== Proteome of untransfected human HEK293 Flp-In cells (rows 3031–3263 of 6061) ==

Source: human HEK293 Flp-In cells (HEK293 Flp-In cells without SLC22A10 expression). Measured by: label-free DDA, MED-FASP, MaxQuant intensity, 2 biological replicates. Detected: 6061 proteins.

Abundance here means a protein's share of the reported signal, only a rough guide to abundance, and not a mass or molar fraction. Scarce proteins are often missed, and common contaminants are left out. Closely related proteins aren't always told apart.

- TK1 (Thymidine kinase, cytosolic) — 18 ppm
- MTIF2 (Translation initiation factor IF-2, mitochondrial) — 18 ppm
- DAXX (Death domain-associated protein 6) — 18 ppm
- ANAPC2 (Anaphase-promoting complex subunit 2) — 18 ppm
- HCCS (Holocytochrome c-type synthase) — 18 ppm
- ABHD16A (Phosphatidylserine lipase ABHD16A) — 18 ppm
- MLLT11 (Protein AF1q) — 18 ppm
- CNOT3 (CCR4-NOT transcription complex subunit 3) — 18 ppm
- SUMF2 (Inactive C-alpha-formylglycine-generating enzyme 2) — 18 ppm
- GOLGA4 (Golgin subfamily A member 4) — 18 ppm
- TRUB1 (Pseudouridylate synthase TRUB1) — 18 ppm
- YRDC (Threonylcarbamoyl-AMP synthase) — 18 ppm
- PKP4 (Plakophilin-4) — 18 ppm
- XPNPEP3 (Xaa-Pro aminopeptidase 3) — 18 ppm
- BOLA3 (BolA-like protein 3) — 18 ppm
- VPS25 (Vacuolar protein-sorting-associated protein 25) — 18 ppm
- CEBPG (CCAAT/enhancer-binding protein gamma) — 18 ppm
- MED14 (Mediator of RNA polymerase II transcription subunit 14) — 18 ppm
- ABCB6 (ATP-binding cassette sub-family B member 6) — 18 ppm
- LRWD1 (Leucine-rich repeat and WD repeat-containing protein 1) — 18 ppm
- RAB8A (Ras-related protein Rab-8A) — 18 ppm
- SDF2L1 (Stromal cell-derived factor 2-like protein 1) — 18 ppm
- GGCT (Gamma-glutamylcyclotransferase) — 18 ppm
- PSPH (Phosphoserine phosphatase) — 18 ppm
- SFN (14-3-3 protein sigma) — 18 ppm
- SDCBP (Syntenin-1) — 18 ppm
- GID8 (Glucose-induced degradation protein 8 homolog) — 18 ppm
- SCAF8 (SR-related and CTD-associated factor 8) — 18 ppm
- OGFOD1 (Prolyl 3-hydroxylase OGFOD1) — 18 ppm, detected in 1 of 2
- KMT2A (Histone-lysine N-methyltransferase 2A) — 18 ppm
- PPIC (Peptidyl-prolyl cis-trans isomerase C) — 18 ppm
- B3GAT3 (Galactosylgalactosylxylosylprotein 3-beta-glucuronosyltransferase 3) — 18 ppm
- CD47 (Leukocyte surface antigen CD47) — 17 ppm
- SLC1A3 (Excitatory amino acid transporter 1) — 17 ppm
- MEPCE (7SK snRNA methylphosphate capping enzyme) — 17 ppm
- ZNF48 (Zinc finger protein 48) — 17 ppm
- CKS1B (Cyclin-dependent kinases regulatory subunit 1) — 17 ppm
- SNIP1 (Smad nuclear-interacting protein 1) — 17 ppm
- RABL6 (Rab-like protein 6) — 17 ppm
- TRMT1 (tRNA (guanine(26)-N(2))-dimethyltransferase) — 17 ppm
- MYH14 (Myosin-14) — 17 ppm
- SHPK (Sedoheptulokinase) — 17 ppm
- SUDS3 (Sin3 histone deacetylase corepressor complex component SDS3) — 17 ppm
- CCDC12 (Coiled-coil domain-containing protein 12) — 17 ppm
- PDF (Peptide deformylase, mitochondrial) — 17 ppm
- LZIC (Protein LZIC) — 17 ppm
- SNAP29 (Synaptosomal-associated protein 29) — 17 ppm
- TRMT61A (tRNA (adenine(58)-N(1))-methyltransferase catalytic subunit TRMT61A) — 17 ppm
- BCL7A (B-cell CLL/lymphoma 7 protein family member A) — 17 ppm, detected in 1 of 2
- POLR2K (DNA-directed RNA polymerases I, II, and III subunit RPABC4) — 17 ppm
- PLGRKT (Plasminogen receptor (KT)) — 17 ppm
- NDUFB7 (NADH dehydrogenase [ubiquinone] 1 beta subcomplex subunit 7) — 17 ppm
- SBNO1 (Protein strawberry notch homolog 1) — 17 ppm
- STXBP5 (Syntaxin-binding protein 5) — 17 ppm
- PANK4 (4'-phosphopantetheine phosphatase) — 17 ppm
- SPIN1 (Spindlin-1) — 17 ppm
- CSNK1D (Casein kinase I isoform delta) — 17 ppm
- CLN6 (Ceroid-lipofuscinosis neuronal protein 6) — 17 ppm
- QPCTL (Glutaminyl-peptide cyclotransferase-like protein) — 17 ppm
- TEX264 (Testis-expressed protein 264) — 17 ppm
- PBDC1 (Protein PBDC1) — 17 ppm
- EARS2 (Nondiscriminating glutamyl-tRNA synthetase EARS2, mitochondrial) — 17 ppm
- TRIR (Telomerase RNA component interacting RNase) — 17 ppm
- SPATA31H1 (SPATA31 subfamily H member 1) — 17 ppm, detected in 1 of 2
- PRCC (Proline-rich protein PRCC) — 17 ppm
- RELCH (RAB11-binding protein RELCH) — 17 ppm
- DMAC1 (Distal membrane-arm assembly complex protein 1) — 17 ppm
- GFER (FAD-linked sulfhydryl oxidase ALR) — 17 ppm
- QNG1 (Queuosine 5'-phosphate N-glycosylase/hydrolase) — 17 ppm
- SSU72 (RNA polymerase II subunit A C-terminal domain phosphatase SSU72) — 17 ppm
- PDXP (Chronophin) — 17 ppm
- UBE2S (Ubiquitin-conjugating enzyme E2 S) — 17 ppm
- CGREF1 (Cell growth regulator with EF hand domain protein 1) — 17 ppm
- SPAG7 (Sperm-associated antigen 7) — 17 ppm
- RAB11FIP1 (Rab11 family-interacting protein 1) — 17 ppm
- PTPRG (Receptor-type tyrosine-protein phosphatase gamma) — 17 ppm
- BNIP1 (Vesicle transport protein SEC20) — 17 ppm
- HECTD1 (E3 ubiquitin-protein ligase HECTD1) — 17 ppm
- XXYLT1 (Xyloside xylosyltransferase 1) — 17 ppm
- ACSF3 (Malonate--CoA ligase ACSF3, mitochondrial) — 17 ppm
- AGPAT1 (1-acyl-sn-glycerol-3-phosphate acyltransferase alpha) — 17 ppm
- TTF2 (Transcription termination factor 2) — 17 ppm
- GUSB (Beta-glucuronidase) — 17 ppm
- TBC1D15 (TBC1 domain family member 15) — 17 ppm
- EHHADH (Peroxisomal bifunctional enzyme) — 17 ppm
- PLOD3 (Multifunctional procollagen lysine hydroxylase and glycosyltransferase LH3) — 17 ppm
- RBPJ (Recombining binding protein suppressor of hairless) — 17 ppm
- TOE1 (Target of EGR1 protein 1) — 17 ppm
- PRPSAP1 (Phosphoribosyl pyrophosphate synthase-associated protein 1) — 17 ppm
- ABCB1 (ATP-dependent translocase ABCB1) — 17 ppm
- POLR2D (DNA-directed RNA polymerase II subunit RPB4) — 17 ppm
- SLC35F2 (Solute carrier family 35 member F2) — 16 ppm
- TAP2 (Antigen peptide transporter 2) — 16 ppm
- MAIP1 (m-AAA protease-interacting protein 1, mitochondrial) — 16 ppm
- GYG1 (Glycogenin-1) — 16 ppm
- LTN1 (E3 ubiquitin-protein ligase listerin) — 16 ppm
- SLC6A6 (Sodium- and chloride-dependent taurine transporter) — 16 ppm
- PNKD (Probable thioesterase PNKD) — 16 ppm
- GPD1L (Glycerol-3-phosphate dehydrogenase 1-like protein) — 16 ppm
- PRIM1 (DNA primase small subunit) — 16 ppm
- SLC25A20 (Mitochondrial carnitine/acylcarnitine carrier protein) — 16 ppm
- EMC8 (ER membrane protein complex subunit 8) — 16 ppm
- GNL3L (Guanine nucleotide-binding protein-like 3-like protein) — 16 ppm
- PEX19 (Peroxisomal biogenesis factor 19) — 16 ppm
- ARMC1 (Armadillo repeat-containing protein 1) — 16 ppm
- ATP6V0A2 (V-type proton ATPase 116 kDa subunit a 2) — 16 ppm
- BIRC5 (Baculoviral IAP repeat-containing protein 5) — 16 ppm
- SLC4A1AP (Kanadaptin) — 16 ppm
- RAB34 (Ras-related protein Rab-34) — 16 ppm
- RETREG3 (Reticulophagy regulator 3) — 16 ppm
- RHEB (GTP-binding protein Rheb) — 16 ppm
- GSN (Gelsolin) — 16 ppm
- SAP130 (Histone deacetylase complex subunit SAP130) — 16 ppm
- MCM3AP (Germinal-center associated nuclear protein) — 16 ppm
- MRPL22 (Large ribosomal subunit protein uL22m) — 16 ppm
- XPO4 (Exportin-4) — 16 ppm
- WDFY1 (WD repeat and FYVE domain-containing protein 1) — 16 ppm
- ERI3 (ERI1 exoribonuclease 3) — 16 ppm
- NSMCE4A (Non-structural maintenance of chromosomes element 4 homolog A) — 16 ppm
- TIMM29 (Mitochondrial import inner membrane translocase subunit Tim29) — 16 ppm
- STX18 (Syntaxin-18) — 16 ppm
- CUTA (Protein CutA) — 16 ppm
- GATB (Glutamyl-tRNA(Gln) amidotransferase subunit B, mitochondrial) — 16 ppm
- MON2 (Protein MON2 homolog) — 16 ppm
- MSH3 (DNA mismatch repair protein Msh3) — 16 ppm
- UTP23 (rRNA-processing protein UTP23 homolog) — 16 ppm
- MBLAC2 (Acyl-coenzyme A thioesterase MBLAC2) — 16 ppm
- COPS7B (COP9 signalosome complex subunit 7b) — 16 ppm
- TLN2 (Talin-2) — 16 ppm
- DHRS13 (Dehydrogenase/reductase SDR family member 13) — 16 ppm
- DST (Dystonin) — 16 ppm
- NUP42 (Nucleoporin NUP42) — 16 ppm
- PURA (Transcriptional activator protein Pur-alpha) — 16 ppm
- ANKFY1 (Rabankyrin-5) — 16 ppm
- TMUB1 (Transmembrane and ubiquitin-like domain-containing protein 1) — 16 ppm
- NT5C (5'(3')-deoxyribonucleotidase, cytosolic type) — 16 ppm
- SHMT1 (Serine hydroxymethyltransferase, cytosolic) — 16 ppm
- TIMM8A (Mitochondrial import inner membrane translocase subunit Tim8 A) — 16 ppm
- FADS2 (Acyl-CoA 6-desaturase) — 16 ppm
- INTS6 (Integrator complex subunit 6) — 16 ppm
- DYNLT1 (Dynein light chain Tctex-type 1) — 16 ppm
- CAAP1 (Caspase activity and apoptosis inhibitor 1) — 16 ppm
- ETHE1 (Persulfide dioxygenase ETHE1, mitochondrial) — 16 ppm
- WDR48 (WD repeat-containing protein 48) — 16 ppm
- MORC2 (ATPase MORC2) — 16 ppm
- INIP (SOSS complex subunit C) — 16 ppm
- TAMM41 (Phosphatidate cytidylyltransferase, mitochondrial) — 16 ppm
- STRN (Striatin) — 16 ppm
- UBE2J1 (Ubiquitin-conjugating enzyme E2 J1) — 16 ppm
- RAI1 (Retinoic acid-induced protein 1) — 16 ppm
- IFIT5 (Interferon-induced protein with tetratricopeptide repeats 5) — 16 ppm
- NUBP2 (Cytosolic Fe-S cluster assembly factor NUBP2) — 16 ppm
- DTD1 (D-aminoacyl-tRNA deacylase 1) — 16 ppm
- SAMHD1 (Deoxynucleoside triphosphate triphosphohydrolase SAMHD1) — 16 ppm
- TIMM17A (Mitochondrial import inner membrane translocase subunit Tim17-A) — 16 ppm
- RAPH1 (Ras-associated and pleckstrin homology domains-containing protein 1) — 16 ppm
- ANKHD1 (Ankyrin repeat and KH domain-containing protein 1) — 16 ppm
- STK39 (STE20/SPS1-related proline-alanine-rich protein kinase) — 16 ppm
- NSUN5 (28S rRNA (cytosine-C(5))-methyltransferase) — 16 ppm
- KDSR (3-ketodihydrosphingosine reductase) — 16 ppm
- USP24 (Ubiquitin carboxyl-terminal hydrolase 24) — 16 ppm
- GOLPH3 (Golgi phosphoprotein 3) — 16 ppm
- GIPC1 (PDZ domain-containing protein GIPC1) — 16 ppm
- LSG1 (Large subunit GTPase 1 homolog) — 16 ppm
- ALG6 (Dolichyl pyrophosphate Man9GlcNAc2 alpha-1,3-glucosyltransferase) — 16 ppm
- MRPL27 (Large ribosomal subunit protein bL27m) — 16 ppm
- RABAC1 (Prenylated Rab acceptor protein 1) — 16 ppm
- ABHD11 (sn-1-specific diacylglycerol lipase ABHD11) — 16 ppm
- CBR3 (Carbonyl reductase [NADPH] 3) — 16 ppm
- DDX31 (ATP-dependent DNA helicase DDX31) — 16 ppm
- PPCS (Phosphopantothenate--cysteine ligase) — 16 ppm
- PITPNA (Phosphatidylinositol transfer protein alpha isoform) — 16 ppm
- LRFN1 (Leucine-rich repeat and fibronectin type III domain-containing protein 1) — 16 ppm
- ZPR1 (Zinc finger protein ZPR1) — 16 ppm
- WARS2 (Tryptophan--tRNA ligase, mitochondrial) — 16 ppm
- SLC35B2 (Adenosine 3'-phospho 5'-phosphosulfate transporter 1) — 16 ppm
- KIN (DNA/RNA-binding protein KIN17) — 16 ppm
- TSG101 (Tumor susceptibility gene 101 protein) — 16 ppm
- PPIL3 (Peptidyl-prolyl cis-trans isomerase-like 3) — 16 ppm
- SELENOF (Selenoprotein F) — 16 ppm
- PUM1 (Pumilio homolog 1) — 15 ppm
- TBC1D10B (TBC1 domain family member 10B) — 15 ppm
- HECTD4 (Probable E3 ubiquitin-protein ligase HECTD4) — 15 ppm
- SMARCA2 (SWI/SNF-related matrix-associated actin-dependent regulator of chromatin subfamily A member 2) — 15 ppm
- MAP1LC3B/MAP1LC3B2 (Microtubule-associated protein 1 light chain 3 beta) — 15 ppm
- PAIP2 (Polyadenylate-binding protein-interacting protein 2) — 15 ppm
- ODR4 (Protein odr-4 homolog) — 15 ppm
- P3H4 (Endoplasmic reticulum protein SC65) — 15 ppm
- HMBS (Porphobilinogen deaminase) — 15 ppm
- HPCAL1/HPCA (Hippocalcin-like protein 1) — 15 ppm
- ATAD2B (ATPase family AAA domain-containing protein 2B) — 15 ppm
- PAPSS1 (Bifunctional 3'-phosphoadenosine 5'-phosphosulfate synthase 1) — 15 ppm
- CD180 (CD180 antigen) — 15 ppm, detected in 1 of 2
- SIN3B (Paired amphipathic helix protein Sin3b) — 15 ppm, detected in 1 of 2
- PPP4R2 (Serine/threonine-protein phosphatase 4 regulatory subunit 2) — 15 ppm
- MYO18A (Unconventional myosin-XVIIIa) — 15 ppm
- TMF1 (TATA element modulatory factor) — 15 ppm
- NOB1 (RNA-binding protein NOB1) — 15 ppm
- HIGD1A (HIG1 domain family member 1A, mitochondrial) — 15 ppm
- TMEM126A (Transmembrane protein 126A) — 15 ppm
- IMPA1 (Inositol monophosphatase 1) — 15 ppm
- EXOC5 (Exocyst complex component 5) — 15 ppm
- KNTC1 (Kinetochore-associated protein 1) — 15 ppm, detected in 1 of 2
- DNAJB12 (DnaJ homolog subfamily B member 12) — 15 ppm
- CUTC (Copper homeostasis protein cutC homolog) — 15 ppm
- MRPL18 (Large ribosomal subunit protein uL18m) — 15 ppm
- TTC19 (Tetratricopeptide repeat protein 19, mitochondrial) — 15 ppm
- KIDINS220 (Kinase D-interacting substrate of 220 kDa) — 15 ppm
- NOM1 (Nucleolar MIF4G domain-containing protein 1) — 15 ppm
- UPF2 (Regulator of nonsense transcripts 2) — 15 ppm
- CHMP6 (Charged multivesicular body protein 6) — 15 ppm
- MED20 (Mediator of RNA polymerase II transcription subunit 20) — 15 ppm
- C17orf75 (Protein Njmu-R1) — 15 ppm
- NSRP1 (Nuclear speckle splicing regulatory protein 1) — 15 ppm
- HSD17B7 (3-keto-steroid reductase/17-beta-hydroxysteroid dehydrogenase 7) — 15 ppm
- UBE2G1 (Ubiquitin-conjugating enzyme E2 G1) — 15 ppm
- MAN2A1 (Alpha-mannosidase 2) — 15 ppm
- BAIAP2L1 (BAR/IMD domain-containing adapter protein 2-like 1) — 15 ppm
- PDYN (Proenkephalin-B) — 15 ppm
- OSTF1 (Osteoclast-stimulating factor 1) — 15 ppm
- GPR89A/GPR89B (Golgi pH regulator A) — 15 ppm
- CBFB (Core-binding factor subunit beta) — 15 ppm
- MTFP1 (Mitochondrial fission process protein 1) — 15 ppm
- TACC3 (Transforming acidic coiled-coil-containing protein 3) — 15 ppm
- GTF2F2 (General transcription factor IIF subunit 2) — 15 ppm
- ATPAF2 (ATP synthase mitochondrial F1 complex assembly factor 2) — 15 ppm
- NT5DC3 (5'-nucleotidase domain-containing protein 3) — 15 ppm
- UBE2G2 (Ubiquitin-conjugating enzyme E2 G2) — 15 ppm
- SNTB1 (Beta-1-syntrophin) — 15 ppm
- SLC44A1 (Choline transporter-like protein 1) — 15 ppm
- EHD1 (EH domain-containing protein 1) — 15 ppm
- TRIM27 (Zinc finger protein RFP) — 15 ppm
- MT-ND5 (NADH-ubiquinone oxidoreductase chain 5) — 15 ppm